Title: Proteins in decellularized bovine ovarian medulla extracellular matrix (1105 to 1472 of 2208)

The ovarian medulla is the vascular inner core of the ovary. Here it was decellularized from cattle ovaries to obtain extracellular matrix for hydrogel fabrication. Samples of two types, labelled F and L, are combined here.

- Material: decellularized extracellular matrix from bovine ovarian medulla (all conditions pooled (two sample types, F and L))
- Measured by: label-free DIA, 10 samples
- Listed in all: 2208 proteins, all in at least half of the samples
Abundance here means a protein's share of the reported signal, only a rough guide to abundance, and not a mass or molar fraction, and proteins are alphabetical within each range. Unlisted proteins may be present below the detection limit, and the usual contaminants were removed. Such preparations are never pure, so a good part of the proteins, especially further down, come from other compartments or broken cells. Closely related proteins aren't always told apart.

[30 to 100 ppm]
gene	description
A0A6B9SBP7	Ig heavy chain variable region
AARS1	Alanine--tRNA ligase
AIMP2	Aminoacyl tRNA synthase complex-interacting multifunctional protein 2
AK2	Adenylate kinase 2, mitochondrial
ALYREF	THO complex subunit 4
ANP32A	Acidic leucine-rich nuclear phosphoprotein 32 family member A
AP2A1	AP-2 complex subunit alpha
APOA2	Apolipoprotein A-II
ASH2L	ASH2 like, histone lysine methyltransferase complex subunit
ATP2A2	Calcium-transporting ATPase
ATP2B4	Plasma membrane calcium-transporting ATPase 4
ATP6V1B2	V-type proton ATPase subunit B, brain isoform
BCKDHA	2-oxoisovalerate dehydrogenase subunit alpha, mitochondrial
BDH2	Dehydrogenase/reductase SDR family member 6
BIN1	Bridging integrator 1
BOLA2B	Uncharacterized protein
BTF3	Transcription factor BTF3
COL8A1	COL8A1 protein
COPA	Coatomer subunit alpha
COPB1	Coatomer subunit beta
CPSF7	Cleavage and polyadenylation specific factor 7
CPXM1	CPXM1 protein
CSNK2A1	Casein kinase II subunit alpha
CTSB	Cathepsin B
CTSZ	Cathepsin Z
CYB5R3	NADH-cytochrome b5 reductase 3
CZIB	CXXC motif containing zinc binding protein
DAG1	Dystroglycan 1
DCTN5	DCTN5 protein
DDX19A	ATP-dependent RNA helicase DDX19A
DEK	DEK protein
DHX15	RNA helicase
DNAJB1	DnaJ homolog subfamily B member 1
DYNLT3	Dynein light chain Tctex-type 3
EHD4	EH domain containing 4
EIF3B	Eukaryotic translation initiation factor 3 subunit B
EIF3J	Eukaryotic translation initiation factor 3 subunit J
EIF4B	Eukaryotic translation initiation factor 4B
EIF5	Eukaryotic translation initiation factor 5
EMILIN3	Elastin microfibril interfacer 3
ENPP1	Ectonucleotide pyrophosphatase/phosphodiesterase 1
EPB41L2	Erythrocyte membrane protein band 4.1 like 2
ESYT1	Extended synaptotagmin 1
ETF1	Eukaryotic peptide chain release factor subunit 1
ETFB	Electron transfer flavoprotein subunit beta
FBXW8	F-box and WD repeat domain containing 8
FGF2	Fibroblast growth factor 2
GAS7	Growth arrest specific 7
GMPR2	GMP reductase 2
GNA13	G protein subunit alpha 13
GPNMB	Glycoprotein nmb
GPX7	Glutathione peroxidase 7
GTPBP1	GTP-binding protein 1
HCFC1	Host cell factor C1
HDAC1	Histone deacetylase 1
HDGFL3	LOC784070 protein
HDLBP	High density lipoprotein binding protein
HEBP1	Heme-binding protein 1
HGS	Hepatocyte growth factor-regulated tyrosine kinase substrate
HNRNPAB	Heteroous nuclear ribonucleoprotein A/B
HSD17B8	Hydroxysteroid 17-beta dehydrogenase 8
HTRA1	Serine protease HTRA1
HYOU1	Hypoxia up-regulated 1
IDH3A	Isocitrate dehydrogenase [NAD] subunit alpha, mitochondrial
IDH3B	Isocitrate dehydrogenase [NAD] subunit beta, mitochondrial
ILF3	Interleukin enhancer binding factor 3
IMPA1	Inositol monophosphatase 1
LOC504773	C-C motif chemokine
LSM1	U6 snRNA-associated Sm-like protein LSm1
MACROD1	ADP-ribose glycohydrolase MACROD1
MAN2B1	Lysosomal alpha-mannosidase
MAP1A	Microtubule associated protein 1A
MLEC	MLEC protein
MMP3	Matrix metallopeptidase 3
MMRN2	Multimerin 2
MSRB3	Peptide-methionine (R)-S-oxide reductase
MTA2	Metastasis associated 1 family member 2
MTAP	S-methyl-5'-thioadenosine phosphorylase
NDRG1	Protein NDRG1
NDUFS8	NADH dehydrogenase [ubiquinone] iron-sulfur protein 8, mitochondrial
NUCB1	Nucleobindin-1
P4HA2	Procollagen-proline 4-dioxygenase
PAK2	Non-specific serine/threonine protein kinase
PDCD4	Programmed cell death protein 4
PDHA1	Pyruvate dehydrogenase E1 component subunit alpha, somatic form, mitochondrial
PEF1	Penta-EF-hand domain containing 1
PFDN5	Prefoldin subunit 5
PGLS	6-phosphogluconolactonase
PHB2	Prohibitin-2
PHGDH	D-3-phosphoglycerate dehydrogenase
PIP4K2B	Phosphatidylinositol-5-phosphate 4-kinase type 2 beta
PLOD3	Procollagen-lysine 5-dioxygenase
PLPBP	Pyridoxal phosphate homeostasis protein
PPFIBP1	PPFIA binding protein 1
PPP1CA	Serine/threonine-protein phosphatase PP1-alpha catalytic subunit
PPP6C	Serine/threonine-protein phosphatase
PROS1	Vitamin K-dependent protein S
PSIP1	PC4 and SFRS1-interacting protein
PSMD2	26S proteasome non-ATPase regulatory subunit 2
PSMD9	26S proteasome non-ATPase regulatory subunit 9
Q58CU6	Uncharacterized protein C1orf198 homolog
QARS1	Glutamine--tRNA ligase
RAB11B	Ras-related protein Rab-11B
RAB33B	RAB33B protein
RAB7A	Ras-related protein Rab-7a
RBM25	RNA binding motif protein 25
RBMS1	RNA-binding motif, single-stranded-interacting protein 1
RDX	Radixin
RHOA	Transforming protein RhoA
RNASET2	Ribonuclease T2
RO60	Ro60, Y RNA binding protein
RPL13	Large ribosomal subunit protein eL13
RPL19	Large ribosomal subunit protein eL19
RPL21	60S ribosomal protein L21
RPL26	Large ribosomal subunit protein uL24
RPL9	Large ribosomal subunit protein uL6
RPS15	Small ribosomal subunit protein uS19
RPS16	Small ribosomal subunit protein uS9
RPS18	Small ribosomal subunit protein uS13
RPS9	Small ribosomal subunit protein uS4
RRAD	GTP-binding protein
RTRAF	RNA transcription, translation and transport factor protein
S100A13	Protein S100-A13
SAR1A	Small COPII coat GTPase SAR1A
SCRIB	Scribble planar cell polarity protein
SEC23IP	SEC23 interacting protein
SELENOH	Selenoprotein H
SERPINB6	Serpin B6
SERPINE2	Serpin peptidase inhibitor, clade E (Nexin, plasminogen activator inhibitor type 1), member 2
SF1	Splicing factor 1
SGCD	Sarcoglycan delta
SGSH	N-sulfoglucosamine sulfohydrolase
SH3GLB1	Endophilin-B1
SHMT2	Serine hydroxymethyltransferase, mitochondrial
SLC25A24	Mitochondrial adenyl nucleotide antiporter SLC25A24
SMC1A	Structural maintenance of chromosomes protein 1A
SNRPA	U1 small nuclear ribonucleoprotein A
SNX6	Sorting nexin 6
SQOR	Sulfide quinone oxidoreductase
STXBP1	Syntaxin-binding protein 1
SUCLA2	Succinate--CoA ligase [ADP-forming] subunit beta, mitochondrial
SURF4	Surfeit locus protein 4
TARS1	Threonine--tRNA ligase 1, cytoplasmic
TFG	TFG protein
TMED10	Transmembrane emp24 domain-containing protein 10
TN-X	Tenascin-X
TNS3	Tensin 3
TOM1	Target of myb1 membrane trafficking protein
TRIM25	Tripartite motif containing 25
TXNRD2	Thioredoxin reductase 2, mitochondrial
UBE2V1	Ubiquitin-conjugating enzyme E2 variant 1
UPF1	UPF1 RNA helicase and ATPase
YES1	Tyrosine-protein kinase
ZC3HAV1L	Zinc finger CCCH-type containing, antiviral 1 like

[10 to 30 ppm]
symbol	description
A0A6B9SBI8	Ig heavy chain variable region
A6QM09	Ig-like domain-containing protein
AASDHPPT	4'-phosphopantetheinyl transferase
ABHD14B	Putative protein-lysine deacylase ABHD14B
ABI3BP	ABI family, member 3 (NESH) binding protein
ACADVL	Very long-chain specific acyl-CoA dehydrogenase, mitochondrial
ADAMTSL4	ADAMTS like 4
AGO1	Argonaute RISC component 1
AHCY	Adenosylhomocysteinase
AHSA1	AHA1, activator of heat shock 90kDa protein ATPase homolog 1 (Yeast)
AIFM1	Apoptosis inducing factor mitochondria associated 1
AK1	Adenylate kinase isoenzyme 1
AKR1A1	Aldo-keto reductase family 1 member A1
ALDH5A1	Succinate-semialdehyde dehydrogenase
ANPEP	Aminopeptidase N
AP3B1	AP-3 complex subunit beta-1
APMAP	Adipocyte plasma membrane-associated protein
ARHGEF17	Rho guanine nucleotide exchange factor 17
ARL8B	ADP-ribosylation factor-like protein 8B
ARMC10	Armadillo repeat containing 10
ARMC6	Armadillo repeat containing 6
ATG3	Ubiquitin-like-conjugating enzyme ATG3
ATP5PB	ATP synthase peripheral stalk subunit b, mitochondrial
BACC1	BPTF-associated chromatin complex component 1
BLVRA	Biliverdin reductase A
BoLA	MHC class I antigen
BPHL	Biphenyl hydrolase like
BRCC3	Lys-63-specific deubiquitinase BRCC36
BTF3L4	Transcription factor BTF3 homolog 4
C1QTNF7	Adiponectin G
CCAR1	Cell division cycle and apoptosis regulator 1
CCS	Superoxide dismutase copper chaperone
CDC5L	Cell division cycle 5-like protein
CDK5	Cyclin-dependent kinase 5
CDKN2AIPNL	CDKN2AIP N-terminal-like protein
CDR2L	Cerebellar deration related protein 2 like
CELF2	CUGBP Elav-like family member 2
CETN2	Centrin-2
CHCHD3	MICOS complex subunit MIC19
CHD4	DNA helicase
CIAO2A	Cytosolic iron-sulfur assembly component 2A
CLTB	Clathrin light chain B
CNDP2	Cytosolic non-specific dipeptidase
CNRIP1	CB1 cannabinoid receptor-interacting protein 1
COLGALT1	Procollagen galactosyltransferase 1
COMT	Catechol O-methyltransferase
CPB2	Carboxypeptidase B2
CPSF3	Cleavage and polyadenylation specificity factor subunit 3
CPSF4	Cleavage and polyadenylation specificity factor subunit 4
CSTB	Cystatin-B
CTNND1	Catenin delta 1
CTSS	Cathepsin S
CUTC	Copper homeostasis protein cutC homolog
CYB5A	Cytochrome b5
CYC1	Cytochrome c1, heme protein, mitochondrial
DBT	Lipoamide acyltransferase component of branched-chain alpha-keto acid dehydrogenase complex, mitochondrial
DCTN4	Dynactin subunit 4
DNAJA1	DnaJ homolog subfamily A member 1
DNAJB11	DnaJ homolog subfamily B member 11
DNM2	Dynamin-2
DTD1	D-aminoacyl-tRNA deacylase 1
EIF2S3	Eukaryotic translation initiation factor 2 subunit 3
EIF3E	Eukaryotic translation initiation factor 3 subunit E
EIF4E	Eukaryotic translation initiation factor 4E
ELP1	Elongator complex protein 1
ENPP6	Glycerophosphocholine choline phosphodiesterase ENPP6
EPM2AIP1	EPM2A interacting protein 1
ESYT2	Extended synaptotagmin 2
EXOSC1	Exosome component 1
EXOSC2	Exosome complex component RRP4
EXOSC4	Exosome complex component RRP41
FAM98C	Family with sequence similarity 98 member C
FBLN7	Fibulin 7
FLOT1	Flotillin-1
FRZB	Secreted frizzled-related protein 3
GCDH	Glutaryl-CoA dehydrogenase, mitochondrial
GDA	Guanine deaminase
GDI2	Rab GDP dissociation inhibitor beta
GMPS	Glutamine amidotransferase
GNAI3	G protein subunit alpha i3
GNPDA1	Glucosamine-6-phosphate deaminase 1
GPD2	Glycerol-3-phosphate dehydrogenase, mitochondrial
GPS1	G protein pathway suppressor 1
GPSM1	G protein signaling modulator 1
GSPT1	GSPT1 protein
HDAC3	Histone deacetylase 3
HK1	Hexokinase
HNRNPUL1	Heteroous nuclear ribonucleoprotein U like 1
IAH1	Isoamyl acetate-hydrolyzing esterase 1 homolog
IGF2R	Cation-independent mannose-6-phosphate receptor
INA	Alpha-internexin
ISOC1	Isochorismatase domain-containing protein 1
ITCH	E3 ubiquitin-protein ligase
ITIH5	Inter-alpha-trypsin inhibitor heavy chain H5
KARS1	Lysine--tRNA ligase
KIF5B	Kinesin-like protein
LAMA2	Laminin subunit alpha 2
LBR	3-beta-hydroxysterol Delta (14)-reductase
LGALS3BP	Galectin-3-binding protein
LGMN	Legumain
LOC528040	Complement C3
LOXL3	Lysyl oxidase homolog
LRG1	Leucine rich alpha-2-glycoprotein 1
LTBP3	Latent transforming growth factor beta binding protein 3
MAP1LC3A	Microtubule-associated protein 1 light chain 3 alpha
MBNL1	Muscleblind like splicing regulator 1
MCM3	DNA replication licensing factor MCM3
MCM4	DNA replication licensing factor MCM4
MCM6	DNA replication licensing factor MCM6
MED22	Mediator of RNA polymerase II transcription subunit 22
METAP1	Methionine aminopeptidase 1
MMP14	Matrix metalloproteinase-14
MXRA8	Matrix remodeling-associated protein 8
NAGK	N-acetyl-D-glucosamine kinase
NCOA5	Nuclear receptor coactivator 5
NDUFV3	Complex I-9kD
NEFM	Neurofilament medium polypeptide
NIBAN2	Niban apoptosis regulator 2
NRBP1	Nuclear receptor binding protein 1
NTPCR	Cancer-related nucleoside-triphosphatase homolog
NUDT3	Diphosphoinositol polyphosphate phosphohydrolase 1
NUP37	Nucleoporin 37
P4HA1	Prolyl 4-hydroxylase subunit alpha-1
PABPC4	Polyadenylate-binding protein
PALM	Paralemmin
PARVA	Parvin alpha
PC	Pyruvate carboxylase, mitochondrial
PCBD2	4a-hydroxytetrahydrobiopterin dehydratase
PDZD11	PDZ domain-containing protein 11
PGD	6-phosphogluconate dehydrogenase, decarboxylating
PIP4K2A	Phosphatidylinositol-5-phosphate 4-kinase type 2 alpha
PLD3	5'-3' exonuclease PLD3
PLIN3	Perilipin
PLOD1	Procollagen-lysine,2-oxoglutarate 5-dioxygenase 1
PPM1F	Protein phosphatase, Mg2+/Mn2+ dependent 1F
PPP1R12C	Protein phosphatase 1 regulatory subunit 12C
PPP3CA	Protein phosphatase 3 catalytic subunit alpha
PRAF2	PRA1 family protein 2
PRDX5	Peroxiredoxin-5, mitochondrial
PRXL2B	Prostamide/prostaglandin F synthase
PSAP	Prosaposin
PSMB10	Proteasome subunit beta type-10
PSMB5	Proteasome subunit beta type-5
PSME1	Proteasome activator complex subunit 1
PSME2	Proteasome activator complex subunit 2
PSPC1	Paraspeckle component 1
PTGIS	Prostacyclin synthase
PWP1	Periodic tryptophan protein 1 homolog
QPCT	Glutaminyl-peptide cyclotransferase
QSOX1	Sulfhydryl oxidase
RAB21	Ras-related protein Rab-21
RAB2A	RAB2A, member RAS onco family
RABEP2	Rab GTPase-binding effector protein 2
RAD21	Double-strand-break repair protein rad21 homolog
RAD50	RAD50 double strand break repair protein
RANBP3	RAN binding protein 3
RCC1	Regulator of chromosome condensation 1
RELA	NF-kappaB transcription factor p65 subunit
RPL18	Large ribosomal subunit protein eL18
RPL32	Large ribosomal subunit protein eL32
RPL5	Large ribosomal subunit protein uL18
RPN2	Dolichyl-diphosphooligosaccharide--protein glycosyltransferase subunit 2
RPS10	Small ribosomal subunit protein eS10
RPS19	Small ribosomal subunit protein eS19
RPS29	Small ribosomal subunit protein uS14
RRAS2	RAS related 2
S100A14	Protein S100-A14
SCIN	Scinderin
SEC22B	SEC22 vesicle-trafficking protein homolog B
SERPINA10	SERPINA10 protein
SERPINI2	SERPINI2 protein
SF3B2	SF3B2 protein
SFXN3	Sideroflexin-3
SH3GLB2	Endophilin-B2
SLC25A3	Solute carrier family 25 member 3
SMARCC2	SWI/SNF related, matrix associated, actin dependent regulator of chromatin subfamily c member 2
SNRPD1	Small nuclear ribonucleoprotein Sm D1
SNTB1	Syntrophin beta 1
SNX12	Sorting nexin 12
SPAG9	Sperm associated antigen 9
SRP72	Signal recognition particle subunit SRP72
SRRT	Serrate RNA effector molecule homolog
SRSF4	SFRS4 protein
STAM	Signal transducing adaptor molecule
STAT1	Signal transducer and activator of transcription
STK25	Serine/threonine-protein kinase 25
STOML2	Stomatin-like protein 2, mitochondrial
SUDS3	Sin3 histone deacetylase corepressor complex component SDS3
SUGT1	Protein SGT1 homolog
SVIL	Supervillin
SYNPO	Synaptopodin
TALDO1	Transaldolase
TFCP2	Transcription factor CP2
THYN1	Thymocyte nuclear protein 1
TIAL1	TIA1 cytotoxic granule associated RNA binding protein like 1
TIMP2	Metalloproteinase inhibitor 2
TMEM43	Transmembrane protein 43
TOMM22	Mitochondrial import receptor subunit TOM22 homolog
TPT1	Translationally-controlled tumor protein
TTC1	Tetratricopeptide repeat protein 1
UBA2	SUMO-activating enzyme subunit 2
UBE2N	Ubiquitin-conjugating enzyme E2 N
UCHL3	Ubiquitin carboxyl-terminal hydrolase isozyme L3
UFD1	Ubiquitin recognition factor in ER associated degradation 1
VAT1L	Vesicle amine transport 1 like
VDAC3	Non-selective voltage-gated ion channel VDAC3
VPS28	Vacuolar protein sorting-associated protein 28 homolog
VPS36	Vacuolar protein-sorting-associated protein 36
VWF	von Willebrand factor
WASF2	Actin-binding protein WASF2
WDR12	Ribosome biogenesis protein WDR12
WDR37	WD repeat domain 37
WDR82	WD repeat domain 82
YBX1	Y-box-binding protein 1